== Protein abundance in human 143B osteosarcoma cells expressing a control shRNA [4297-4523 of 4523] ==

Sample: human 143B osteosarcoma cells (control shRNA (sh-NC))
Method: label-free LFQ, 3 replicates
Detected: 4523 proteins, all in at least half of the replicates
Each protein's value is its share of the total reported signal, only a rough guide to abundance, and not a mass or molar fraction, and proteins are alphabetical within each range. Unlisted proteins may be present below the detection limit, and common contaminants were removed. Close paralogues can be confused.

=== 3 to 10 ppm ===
{"symbol": "A1BG", "name": "Alpha-1B-glycoprotein"}
{"symbol": "ABCC1", "name": "Multidrug resistance-associated protein 1"}
{"symbol": "ABCD4", "name": "Lysosomal cobalamin transporter ABCD4"}
{"symbol": "ABHD12", "name": "Lysophosphatidylserine lipase ABHD12"}
{"symbol": "ACSS3", "name": "Acyl-CoA synthetase short-chain family member 3, mitochondrial"}
{"symbol": "AGAP1", "name": "Arf-GAP with GTPase, ANK repeat and PH domain-containing protein 1"}
{"symbol": "AGFG2", "name": "Arf-GAP domain and FG repeat-containing protein 2"}
{"symbol": "AGTPBP1", "name": "Cytosolic carboxypeptidase 1"}
{"symbol": "AKAP17A", "name": "A-kinase anchor protein 17A"}
{"symbol": "ALDH1A2", "name": "Retinal dehydrogenase 2"}
{"symbol": "ALDH1L2", "name": "Mitochondrial 10-formyltetrahydrofolate dehydrogenase"}
{"symbol": "ALG9", "name": "Alpha-1,2-mannosyltransferase ALG9"}
{"symbol": "ALKBH8", "name": "tRNA (carboxymethyluridine(34)-5-O)-methyltransferase ALKBH8"}
{"symbol": "AMDHD2", "name": "N-acetylglucosamine-6-phosphate deacetylase"}
{"symbol": "ANKRD52", "name": "Serine/threonine-protein phosphatase 6 regulatory ankyrin repeat subunit C"}
{"symbol": "AP3S2", "name": "AP-3 complex subunit sigma-2"}
{"symbol": "APPL2", "name": "DCC-interacting protein 13-beta"}
{"symbol": "ARHGAP21", "name": "Rho GTPase-activating protein 21"}
{"symbol": "ARHGAP4", "name": "Rho GTPase-activating protein 4"}
{"symbol": "ARID1B", "name": "AT-rich interactive domain-containing protein 1B"}
{"symbol": "ARID2", "name": "AT-rich interactive domain-containing protein 2"}
{"symbol": "ARMC1", "name": "Armadillo repeat-containing protein 1"}
{"symbol": "ARSB", "name": "Arylsulfatase B"}
{"symbol": "ASDURF", "name": "ASNSD1 upstream open reading frame protein"}
{"symbol": "ATL1", "name": "Atlastin-1"}
{"symbol": "ATM", "name": "Serine-protein kinase ATM"}
{"symbol": "B4GAT1", "name": "Beta-1,4-glucuronyltransferase 1"}
{"symbol": "BAG1", "name": "BAG family molecular chaperone regulator 1"}
{"symbol": "BBX", "name": "HMG box transcription factor BBX"}
{"symbol": "BCL9L", "name": "B-cell CLL/lymphoma 9-like protein"}
{"symbol": "BDH2", "name": "Dehydrogenase/reductase SDR family member 6"}
{"symbol": "BEND3", "name": "BEN domain-containing protein 3"}
{"symbol": "C14orf119", "name": "Uncharacterized protein C14orf119"}
{"symbol": "C1orf52", "name": "UPF0690 protein C1orf52"}
{"symbol": "C4A/C4B", "name": "Complement C4-A"}
{"symbol": "C9orf72", "name": "Guanine nucleotide exchange factor C9orf72"}
{"symbol": "CALCOCO2", "name": "Calcium-binding and coiled-coil domain-containing protein 2"}
{"symbol": "CAPN15", "name": "Calpain-15"}
{"symbol": "CAPN7", "name": "Calpain-7"}
{"symbol": "CARD19", "name": "Caspase recruitment domain-containing protein 19"}
{"symbol": "CCDC22", "name": "Coiled-coil domain-containing protein 22"}
{"symbol": "CCNY", "name": "Cyclin-Y"}
{"symbol": "CENPN", "name": "Centromere protein N"}
{"symbol": "CGN", "name": "Cingulin"}
{"symbol": "CHD2", "name": "Chromodomain-helicase-DNA-binding protein 2"}
{"symbol": "CHD6", "name": "Chromodomain-helicase-DNA-binding protein 6"}
{"symbol": "CHD9", "name": "Chromodomain-helicase-DNA-binding protein 9"}
{"symbol": "CHEK1", "name": "Serine/threonine-protein kinase Chk1"}
{"symbol": "CHTF8", "name": "Chromosome transmission fidelity protein 8 homolog"}
{"symbol": "CKAP2", "name": "Cytoskeleton-associated protein 2"}
{"symbol": "CLIC6/CLIC5", "name": "Chloride intracellular channel protein 6"}
{"symbol": "COLEC12", "name": "Collectin-12"}
{"symbol": "CPD", "name": "Carboxypeptidase D"}
{"symbol": "CRIM1", "name": "Cysteine-rich motor neuron 1 protein"}
{"symbol": "CTSA", "name": "Lysosomal protective protein"}
{"symbol": "DENND4C", "name": "DENN domain-containing protein 4C"}
{"symbol": "DGLUCY", "name": "D-glutamate cyclase, mitochondrial"}
{"symbol": "DIPK2A", "name": "Divergent protein kinase domain 2A"}
{"symbol": "DNAJB6", "name": "DnaJ homolog subfamily B member 6"}
{"symbol": "DNASE2", "name": "Deoxyribonuclease-2-alpha"}
{"symbol": "DPF3/DPF1", "name": "Zinc finger protein DPF3"}
{"symbol": "DPP8", "name": "Dipeptidyl peptidase 8"}
{"symbol": "DSCC1", "name": "Sister chromatid cohesion protein DCC1"}
{"symbol": "DST", "name": "Dystonin"}
{"symbol": "EAPP", "name": "E2F-associated phosphoprotein"}
{"symbol": "EHMT1", "name": "Histone-lysine N-methyltransferase EHMT1"}
{"symbol": "EOGT", "name": "EGF domain-specific O-linked N-acetylglucosamine transferase"}
{"symbol": "ERF", "name": "ETS domain-containing transcription factor ERF"}
{"symbol": "ESS2", "name": "Splicing factor ESS-2 homolog"}
{"symbol": "FAM111A", "name": "Serine protease FAM111A"}
{"symbol": "FASTKD3", "name": "FAST kinase domain-containing protein 3, mitochondrial"}
{"symbol": "FBXO28", "name": "F-box only protein 28"}
{"symbol": "FEM1B", "name": "Protein fem-1 homolog B"}
{"symbol": "FN1", "name": "Fibronectin"}
{"symbol": "FRMD6", "name": "FERM domain-containing protein 6"}
{"symbol": "FSTL1", "name": "Follistatin-related protein 1"}
{"symbol": "GALNT6", "name": "Polypeptide N-acetylgalactosaminyltransferase 6"}
{"symbol": "GGCX", "name": "Vitamin K-dependent gamma-carboxylase"}
{"symbol": "GK/GK3/GK2", "name": "Glycerol kinase"}
{"symbol": "GLA", "name": "Alpha-galactosidase A"}
{"symbol": "GPR180", "name": "Integral membrane protein GPR180"}
{"symbol": "GSTCD", "name": "Glutathione S-transferase C-terminal domain-containing protein"}
{"symbol": "GTF2H3", "name": "General transcription factor IIH subunit 3"}
{"symbol": "HAUS5", "name": "HAUS augmin-like complex subunit 5"}
{"symbol": "HECTD3", "name": "E3 ubiquitin-protein ligase HECTD3"}
{"symbol": "HELZ", "name": "Probable helicase with zinc finger domain"}
{"symbol": "HIBADH", "name": "3-hydroxyisobutyrate dehydrogenase, mitochondrial"}
{"symbol": "HIRA", "name": "Protein HIRA"}
{"symbol": "HOXB9", "name": "Homeobox protein Hox-B9"}
{"symbol": "HUS1", "name": "Checkpoint protein HUS1"}
{"symbol": "IBTK", "name": "Inhibitor of Bruton tyrosine kinase"}
{"symbol": "IGLL5", "name": "Immunoglobulin lambda-like polypeptide 5"}
{"symbol": "ITFG2", "name": "KICSTOR complex protein ITFG2"}
{"symbol": "ITGB3", "name": "Integrin beta-3"}
{"symbol": "KANSL3", "name": "KAT8 regulatory NSL complex subunit 3"}
{"symbol": "KAT2A", "name": "Histone acetyltransferase KAT2A"}
{"symbol": "KATNB1", "name": "Katanin p80 WD40 repeat-containing subunit B1"}
{"symbol": "KDM1B", "name": "Lysine-specific histone demethylase 2"}
{"symbol": "KDM3A", "name": "Lysine-specific demethylase 3A"}
{"symbol": "KIAA1191", "name": "Putative monooxygenase p33MONOX"}
{"symbol": "KIAA2013", "name": "Uncharacterized protein KIAA2013"}
{"symbol": "KIF14", "name": "Kinesin-like protein KIF14"}
{"symbol": "KIFAP3", "name": "Kinesin-associated protein 3"}
{"symbol": "KLHL11", "name": "Kelch-like protein 11"}
{"symbol": "LEMD3", "name": "Inner nuclear membrane protein Man1"}
{"symbol": "LONP2", "name": "Lon protease homolog 2, peroxisomal"}
{"symbol": "LPCAT3", "name": "Lysophospholipid acyltransferase 5"}
{"symbol": "LPIN1", "name": "Phosphatidate phosphatase LPIN1"}
{"symbol": "MAN1B1", "name": "Endoplasmic reticulum mannosyl-oligosaccharide 1,2-alpha-mannosidase"}
{"symbol": "MANEA", "name": "Glycoprotein endo-alpha-1,2-mannosidase"}
{"symbol": "MAP3K2", "name": "Mitogen-activated protein kinase kinase kinase 2"}
{"symbol": "MAP3K7", "name": "Mitogen-activated protein kinase kinase kinase 7"}
{"symbol": "MARF1", "name": "Meiosis regulator and mRNA stability factor 1"}
{"symbol": "MCEE", "name": "Methylmalonyl-CoA epimerase, mitochondrial"}
{"symbol": "MED15", "name": "Mediator of RNA polymerase II transcription subunit 15"}
{"symbol": "MED6", "name": "Mediator of RNA polymerase II transcription subunit 6"}
{"symbol": "MGA", "name": "MAX gene-associated protein"}
{"symbol": "MICAL2", "name": "[F-actin]-monooxygenase MICAL2"}
{"symbol": "MND1", "name": "Meiotic nuclear division protein 1 homolog"}
{"symbol": "MOCOS", "name": "Molybdenum cofactor sulfurase"}
{"symbol": "MPP1", "name": "55 kDa erythrocyte membrane protein"}
{"symbol": "MTERF3", "name": "Transcription termination factor 3, mitochondrial"}
{"symbol": "MUTYH", "name": "Adenine DNA glycosylase"}
{"symbol": "NAB2", "name": "NGFI-A-binding protein 2"}
{"symbol": "NEDD4", "name": "E3 ubiquitin-protein ligase NEDD4"}
{"symbol": "NEURL4", "name": "Neuralized-like protein 4"}
{"symbol": "NFAT5", "name": "Nuclear factor of activated T-cells 5"}
{"symbol": "NFATC2IP", "name": "NFATC2-interacting protein"}
{"symbol": "NGLY1", "name": "Peptide-N(4)-(N-acetyl-beta-glucosaminyl)asparagine amidase"}
{"symbol": "NOVA2", "name": "RNA-binding protein Nova-2"}
{"symbol": "NRDE2", "name": "Nuclear exosome regulator NRDE2"}
{"symbol": "NRP2", "name": "Neuropilin-2"}
{"symbol": "OCRL", "name": "Inositol polyphosphate 5-phosphatase OCRL"}
{"symbol": "ORC6", "name": "Origin recognition complex subunit 6"}
{"symbol": "OSBPL1A", "name": "Oxysterol-binding protein-related protein 1"}
{"symbol": "OTUB2", "name": "Ubiquitin thioesterase OTUB2"}
{"symbol": "OXR1", "name": "Oxidation resistance protein 1"}
{"symbol": "PARP12", "name": "Protein mono-ADP-ribosyltransferase PARP12"}
{"symbol": "PAXX", "name": "Protein PAXX"}
{"symbol": "PDCD2", "name": "Programmed cell death protein 2"}
{"symbol": "PEAK1", "name": "Inactive tyrosine-protein kinase PEAK1"}
{"symbol": "PI4K2A", "name": "Phosphatidylinositol 4-kinase type 2-alpha"}
{"symbol": "PI4KA/PI4KAP2", "name": "Phosphatidylinositol 4-kinase alpha"}
{"symbol": "PITPNC1", "name": "Cytoplasmic phosphatidylinositol transfer protein 1"}
{"symbol": "PKP2", "name": "Plakophilin-2"}
{"symbol": "PM20D2", "name": "Xaa-Arg dipeptidase"}
{"symbol": "POLR2M", "name": ""}
{"symbol": "POLR3B", "name": "DNA-directed RNA polymerase III subunit RPC2"}
{"symbol": "PPP1R35", "name": "Protein phosphatase 1 regulatory subunit 35"}
{"symbol": "PRC1", "name": "Protein regulator of cytokinesis 1"}
{"symbol": "PRORP", "name": "Mitochondrial ribonuclease P catalytic subunit"}
{"symbol": "PRRC2B", "name": "Protein PRRC2B"}
{"symbol": "PTGR3", "name": "Prostaglandin reductase 3"}
{"symbol": "PTPRJ", "name": "Receptor-type tyrosine-protein phosphatase eta"}
{"symbol": "PUS3", "name": "tRNA pseudouridine(38/39) synthase"}
{"symbol": "PYCARD", "name": "Apoptosis-associated speck-like protein containing a CARD"}
{"symbol": "QSER1", "name": "Glutamine and serine-rich protein 1"}
{"symbol": "RAB39B", "name": "Ras-related protein Rab-39B"}
{"symbol": "RAD54L2", "name": "Helicase ARIP4"}
{"symbol": "RBM3", "name": "RNA-binding protein 3"}
{"symbol": "RBM33", "name": "RNA-binding protein 33"}
{"symbol": "RBSN", "name": "Rabenosyn-5"}
{"symbol": "RBX1", "name": "E3 ubiquitin-protein ligase RBX1"}
{"symbol": "RFX1", "name": "MHC class II regulatory factor RFX1"}
{"symbol": "RFX5", "name": "DNA-binding protein RFX5"}
{"symbol": "RIGI", "name": "Antiviral innate immune response receptor RIG-I"}
{"symbol": "RNF213", "name": "E3 ubiquitin-protein ligase RNF213"}
{"symbol": "RP2", "name": "Protein XRP2"}
{"symbol": "RPP30", "name": "Ribonuclease P protein subunit p30"}
{"symbol": "RPP40", "name": "Ribonuclease P protein subunit p40"}
{"symbol": "RTEL1", "name": "Regulator of telomere elongation helicase 1"}
{"symbol": "SAV1", "name": "Protein salvador homolog 1"}
{"symbol": "SBF1", "name": "Myotubularin-related protein 5"}
{"symbol": "SETD2", "name": "Histone-lysine N-methyltransferase SETD2"}
{"symbol": "SHC1", "name": "SHC-transforming protein 1"}
{"symbol": "SIAE", "name": "Sialate O-acetylesterase"}
{"symbol": "SIK3", "name": "Serine/threonine-protein kinase SIK3"}
{"symbol": "SKA2", "name": "Spindle and kinetochore-associated protein 2"}
{"symbol": "SLC12A2", "name": "Solute carrier family 12 member 2"}
{"symbol": "SLC35A4", "name": ""}
{"symbol": "SMARCAL1", "name": "SWI/SNF-related matrix-associated actin-dependent regulator of chromatin subfamily A-like protein 1"}
{"symbol": "SMG5", "name": "Nonsense-mediated mRNA decay factor SMG5"}
{"symbol": "SMG9", "name": "Nonsense-mediated mRNA decay factor SMG9"}
{"symbol": "SMYD2", "name": "N-lysine methyltransferase SMYD2"}
{"symbol": "SNX4", "name": "Sorting nexin-4"}
{"symbol": "SORBS3", "name": "Vinexin"}
{"symbol": "SORL1", "name": "Sortilin-related receptor"}
{"symbol": "STX6", "name": "Syntaxin-6"}
{"symbol": "TASOR2", "name": "Protein TASOR 2"}
{"symbol": "TBCEL", "name": "Tubulin-specific chaperone cofactor E-like protein"}
{"symbol": "TCAF1", "name": "TRPM8 channel-associated factor 1"}
{"symbol": "TEP1", "name": "Telomerase protein component 1"}
{"symbol": "TIMP3", "name": "Metalloproteinase inhibitor 3"}
{"symbol": "TLE1/TLE4", "name": "Transducin-like enhancer protein 1"}
{"symbol": "TOP3A", "name": "DNA topoisomerase 3-alpha"}
{"symbol": "TOP3B", "name": "DNA topoisomerase 3-beta-1"}
{"symbol": "TOR1A", "name": "Torsin-1A"}
{"symbol": "TOR1AIP2", "name": ""}
{"symbol": "TRIM3", "name": "Tripartite motif-containing protein 3"}
{"symbol": "TRMT13", "name": "tRNA:m(4)X modification enzyme TRM13 homolog"}
{"symbol": "TSEN2", "name": "tRNA-splicing endonuclease subunit Sen2"}
{"symbol": "TSEN34", "name": "tRNA-splicing endonuclease subunit Sen34"}
{"symbol": "TTF1", "name": "Transcription termination factor 1"}
{"symbol": "TXNL4B", "name": "Thioredoxin-like protein 4B"}
{"symbol": "UBE2J1", "name": "Ubiquitin-conjugating enzyme E2 J1"}
{"symbol": "UBR3", "name": "E3 ubiquitin-protein ligase UBR3"}
{"symbol": "UBTD1/UBTD2", "name": "Ubiquitin domain-containing protein 1"}
{"symbol": "USP42", "name": "Ubiquitin carboxyl-terminal hydrolase 42"}
{"symbol": "VANGL1", "name": "Vang-like protein 1"}
{"symbol": "VPS26B", "name": "Vacuolar protein sorting-associated protein 26B"}
{"symbol": "VPS33A", "name": "Vacuolar protein sorting-associated protein 33A"}
{"symbol": "WASF3", "name": "Actin-binding protein WASF3"}
{"symbol": "WASHC3", "name": "WASH complex subunit 3"}
{"symbol": "WDR91", "name": "WD repeat-containing protein 91"}
{"symbol": "XXYLT1", "name": "Xyloside xylosyltransferase 1"}
{"symbol": "ZBTB11", "name": "Zinc finger and BTB domain-containing protein 11"}
{"symbol": "ZC2HC1A", "name": "Zinc finger C2HC domain-containing protein 1A"}
{"symbol": "ZC3H7B", "name": "Zinc finger CCCH domain-containing protein 7B"}
{"symbol": "ZFC3H1", "name": "Zinc finger C3H1 domain-containing protein"}
{"symbol": "ZFYVE16", "name": "Zinc finger FYVE domain-containing protein 16"}
{"symbol": "ZNF106", "name": "Zinc finger protein 106"}
{"symbol": "ZNF787", "name": "Zinc finger protein 787"}
{"symbol": "ZNF800", "name": "Zinc finger protein 800"}
{"symbol": "ZWINT", "name": "Outer kinetochore KNL1 complex subunit ZWINT"}

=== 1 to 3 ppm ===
{"symbol": "APOL2", "description": "Apolipoprotein L2"}
{"symbol": "CAMK1D", "description": "Calcium/calmodulin-dependent protein kinase type 1D"}
{"symbol": "LMCD1", "description": "LIM and cysteine-rich domains protein 1"}